Chloroform/methanol-soluble proteins of whole-grain common wheat cultivar Mirakel (Triticum aestivum)

The material is a chloroform/methanol extract of defatted whole-grain flour from Mirakel, a modern spring bread wheat cultivated in Norway. Chloroform/methanol extraction enriches the small CM proteins of the seed, most notably the alpha-amylase/trypsin inhibitors (ATIs). ATIs protect the grain against insect and microbial enzymes and are discussed as dietary activators of innate immunity. Tryptic peptides were measured by label-free LC-MS/MS.

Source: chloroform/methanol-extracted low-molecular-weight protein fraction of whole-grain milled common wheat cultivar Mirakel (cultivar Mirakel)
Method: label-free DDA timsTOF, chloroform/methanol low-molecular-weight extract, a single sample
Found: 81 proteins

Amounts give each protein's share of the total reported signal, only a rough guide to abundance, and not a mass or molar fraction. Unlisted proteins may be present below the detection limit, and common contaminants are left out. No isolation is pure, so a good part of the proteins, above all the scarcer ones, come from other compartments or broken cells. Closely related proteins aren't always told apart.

| gene | protein | abundance (ppm) |
| --- | --- | --- |
| ATI | Alpha amylase/trypsin inhibitor | 750000 |
| wtai-CM1 | Alpha-amylase/trypsin inhibitor CM1 | 63000 |
| CFC21_063274 | CM 17 protein | 9400 |
| CFC21_008651 | Uncharacterized protein | 9200 |
| CFC21_ | Chymotrypsin inhibitor WCI | 7700 |
| LOC123116966 | SMP domain-containing protein | 5700 |
| AVNLA | Avenin-like a1 | 5600 |
| TRITD_1Bv1G136050 | Uncharacterized protein | 5500 |
| ALP | Avenin-like a3 | 5300 |
| CFC21_008540 | Uncharacterized protein | 5200 |
| TRITD_4Bv1G004760 | Cupin type-1 domain-containing protein | 4500 |
| TRIUR3_15929 | Globulin-1 S allele | 4300 |
| CFC21_013433 | Uncharacterized protein | 4200 |
| CFC21_024119 | Peroxidase | 3700 |
| A0A7D5MB62 | Monomeric alpha-amylase inhibitor | 3600 |
| TRITD_4Bv1G120890 | VOC domain-containing protein | 3300 |
| CMx | Trypsin/alpha-amylase inhibitor | 3300 |
| TRIUR3_28737 | Histone H4 | 3300 |
| TRITD_2Av1G043630 | Peroxiredoxin | 3200 |
| Q4U1A1 | 0.19 dimeric alpha-amylase inhibitor | 3100 |
| TRITD_2Bv1G043230 | Superoxide dismutase | 2800 |
| Q6UJY8 | Globulin | 2800 |
| glu | High molecular weight glutenin subunit | 2700 |
| EM | Em protein | 2700 |
| CFC21_069377 | Beta-amylase | 2600 |
| LOC123093119 | Cupin type-1 domain-containing protein | 2400 |
| P16159 | Alpha-amylase/trypsin inhibitor CM16 | 2400 |
| xiI | Xylanase inhibitor | 2200 |
| TRIUR3_18140 | Heat shock cognate 70 kDa protein 4 | 2000 |
| TRITD_6Bv1G204270 | Uncharacterized protein | 1900 |
| PR4A | Wheatwin-1 | 1900 |
| TTHV | Type-5 thionin | 1800 |
| TRITD_4Bv1G150270 | Bifunctional inhibitor/plant lipid transfer protein/seed storage helical domain-containing protein | 1800 |
| TRITD_1Av1G167600 | Bowman-Birk serine protease inhibitors family domain-containing protein | 1800 |
| TRITD_1Av1G002230 | Prolamin | 1600 |
| ltp7.1c | Non-specific lipid-transfer protein 2P | 1500 |
| CFC21_050980 | Embryonic protein DC-8 | 1400 |
| TRITD_4Av1G201430 | Cupin type-1 domain-containing protein | 1400 |
| A0A8R7P0U6 | Uncharacterized protein | 1300 |
| TRITD_5Bv1G214030 | Cupin type-1 domain-containing protein | 1300 |
| CFC21_051088 | SMP domain-containing protein | 1300 |
| ltp7.1b | Type 2 non specific lipid transfer protein | 1200 |
| TRITD_3Bv1G163260 | Phytocyanin domain-containing protein | 1200 |
| CFC21_073917 | Cupin type-1 domain-containing protein | 1200 |
| LMW-i | Glutenin, low molecular weight subunit 1D1 | 1100 |
| A0A8R7PCC7 | Bowman-Birk serine protease inhibitors family domain-containing protein | 1100 |
| CFC21_018109 | Endogenous alpha-amylase/subtilisin inhibitor | 1000 |
| TRITD_5Av1G006040 | RRM domain-containing protein | 1000 |
| TRITD_2Av1G026900 | Ricin B lectin domain-containing protein | 970 |
| TRITD_4Bv1G105840 | Cupin type-1 domain-containing protein | 940 |
| LEA1 | Late embryogenesis abundant protein, group 3 | 940 |
| CFC21_046617 | Uncharacterized protein | 930 |
| CFC21_018857 | Uncharacterized protein | 880 |
| CFC21_051922 | Gamma-interferon-inducible lysosomal thiol reductase | 870 |
| TRITD_5Av1G227930 | Phytocyanin domain-containing protein | 850 |
| LOC125550526 | Dehydrin | 840 |
| CFC21_099510 | Uncharacterized protein | 800 |
| TRITD_5Av1G008460 | SMP domain-containing protein | 800 |
| CFC21_058709 | SMP domain-containing protein | 740 |
| THI1.3 | Purothionin A-1 | 700 |
| TRITD_7Av1G276310 | HMG1/2-like protein | 690 |
| TRIUR3_09776 | Non-specific lipid-transfer protein 2G | 680 |
| wamp-1.2 | Antimicrobial peptide 1b | 610 |
| TRITD_3Av1G169840 | Uncharacterized protein | 600 |
| CFC21_020496 | Bifunctional inhibitor/plant lipid transfer protein/seed storage helical domain-containing protein | 590 |
| CFC21_111859 | chitinase | 580 |
| CaM1-1D | Calmodulin | 560 |
| TRITD_7Av1G008200 | Bifunctional inhibitor/plant lipid transfer protein/seed storage helical domain-containing protein | 550 |
| CFC21_069590 | Thaumatin-like protein | 540 |
| TRITD_5Av1G203760 | beta-glucosidase | 510 |
| TRITD_2Av1G248570 | Uncharacterized protein | 450 |
| PR4B | Wheatwin-2 | 450 |
| LTP3 | Probable non-specific lipid-transfer protein 3 | 450 |
| ltp142 | Non-specific lipid-transfer protein | 410 |
| CFC21_008121 | Thioredoxin H-type | 410 |
| A0A3B6JR20 | Alpha-amylase tetrameric inhibitor subunit CM3 | 390 |
| TRIUR3_32736 | Heat shock cognate 70 kDa protein | 380 |
| CFC21_052080 | Uncharacterized protein | 370 |
| P09863 | Bowman-Birk type proteinase inhibitor I-2B | 360 |
| CFC21_012926 | Globulin 1 | 230 |
| TRITD_6Av1G037140 | Histone H2A | 220 |

A single alpha-amylase/trypsin inhibitor entry accounts for most of the signal, with CM1, CM17 and the chymotrypsin inhibitor WCI well behind. Such an entry can pool shared peptides from several closely related ATI paralogs. Seed storage globulins, avenin-like proteins and stress-protective proteins such as peroxiredoxin and late embryogenesis abundant proteins appear among the many minor entries.